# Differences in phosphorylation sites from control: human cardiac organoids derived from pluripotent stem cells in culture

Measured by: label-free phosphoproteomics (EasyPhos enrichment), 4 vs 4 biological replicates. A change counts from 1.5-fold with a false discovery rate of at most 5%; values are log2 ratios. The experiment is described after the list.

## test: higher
• HNRNPC S299 [P07910]	+6.9, 4/4 agree, q=0.01
• CTR9 S970 [Q6PD62]	+6.3, 4/4 agree, q=0.001
• MCMBP S154 [Q9BTE3]	+6.1, 4/4 agree, q=0.001
• SRRM1 S414 [Q8IYB3]	+6.1, 4/4 agree, q=0.001
• SRRM1 S740 [Q8IYB3]	+6.0, 4/4 agree, q=0.003
• SRRT S4 [Q9BXP5]	+5.6, 4/4 agree, q=0.01
• DNAJC17 S112 [Q9NVM6]	+4.9, 4/4 agree, q=0.02
• SRRM1 S452 [Q8IYB3]	+4.8, 4/4 agree, q=0.02
• ACIN1 S388 [Q9UKV3]	+4.7, 4/4 agree, q=0.02
• NUCKS1 S79 [Q9H1E3]	+4.5, 4/4 agree, q=0.002
• SMARCC1 S310 [Q92922]	+4.4, 4/4 agree, q=0.02
• MYL2 S19 [P10916]	+4.3, 4/4 agree, q=0.03
• ILF3 S382 [Q12906]	+4.2, 4/4 agree, q=0.003
• TOP2A S1106 [P11388]	+4.2, 4/4 agree, q=0.007
• NUCKS1 S75 [Q9H1E3]	+4.0, 4/4 agree, q=0.003
• DOK7 S419 [Q18PE1]	+3.4, 3/3 agree, q=0.03
• TANC2 S1530 and/or S1534 [Q9HCD6]	+3.1, 4/4 agree, q=0.004
• MAP1B S1016 [P46821]	+2.9, 4/4 agree, q=0.01
• SYNPO2 S224 [Q9UMS6]	+2.7, 2/2 agree, q=0.01
• UFL1 S458 [O94874]	+2.3, 4/4 agree, q=0.04
• CHD8 S2046 [Q9HCK8]	+2.2, 4/4 agree, q=0.04
• SRSF7 S227 [Q16629]	+2.0, 4/4 agree, q=0.02
• SAFB S384 [Q15424]	+2.0, 4/4 agree, q=0.004
• AKAP12 S1587 [Q02952]	+1.5, 4/4 agree, q=0.01
• HNRNPUL2 S185 [Q1KMD3]	+1.1, 4/4 agree, q=0.01
• EIF4B S498 [P23588]	+0.9, 4/4 agree, q=0.01
• ALPK3 S1663 [Q96L96]	+0.8, 4/4 agree, q=0.01
• MEF2A S235 [Q02078]	+0.8, 4/4 agree, q=0.004
• EPB41L1 S784 [Q9H4G0]	+0.7, 4/4 agree, q=0.03
• BACH2 S510 [Q9BYV9]	+0.6, 4/4 agree, q=0.02
• ARFGEF2 S227 [Q9Y6D5]	+0.6, 4/4 agree, q=0.02

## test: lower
• LMOD2 T59 [Q6P5Q4]	-3.7, 3/3 agree, q=0.01
• NEXN S80 [Q0ZGT2]	-2.9, 4/4 agree, q=0.01
• MYH9 S1943 [P35579]	-2.5, 4/4 agree, q=0.0005
• U2AF2 S2 [P26368]	-2.3, 4/4 agree, q=0.01
• TNS1 S1088 [Q9HBL0]	-2.1, 4/4 agree, q=0.04
• PCM1 S93 [Q15154]	-2.1, 4/4 agree, q=0.0005
• MYL2 S15 [P10916]	-2.0, 4/4 agree, q=0.02
• COL1A1 S363 [P02452]	-1.8, 4/4 agree, q=0.009
• DSP S2209 [P15924]	-1.5, 4/4 agree, q=0.01
• WBP4 S277 [O75554]	-1.3, 4/4 agree, q=0.02
• COL2A1 S1039 [P02458]	-1.1, 4/4 agree, q=0.005
• MTUS2 S1302 [Q5JR59]	-1.0, 4/4 agree, q=0.02
• AHNAK S5448 [Q09666]	-0.9, 4/4 agree, q=0.007
• EIF4B S497 [P23588]	-0.8, 3/3 agree, q=0.01
• SRSF2 S191 [Q01130]	-0.8, 4/4 agree, q=0.05
• TRIM28 T541 [Q13263]	-0.7, 4/4 agree, q=0.04

The two groups: nifedipine vs DMSO control. Human cardiac organoids made from pluripotent stem cells were treated with nifedipine or with the DMSO vehicle, and their phosphopeptides were enriched and measured. Nifedipine blocks L-type calcium channels, which cuts the calcium entry that triggers each heartbeat and so dampens contraction. It acts upstream of myosin rather than on myosin itself.

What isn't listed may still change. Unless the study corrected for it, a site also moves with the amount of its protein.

Sites on cell-cycle proteins (TOP2A S1106, NUCKS1, MCMBP) and on RNA-processing factors (SRRM1, HNRNPC, SRRT) rise, while LMOD2 T59 and NEXN S80 fall. The two sites on the ventricular regulatory light chain MYL2 move in opposite directions, with S19 up and S15 down. Collagen sites come from the stromal cells within the organoids.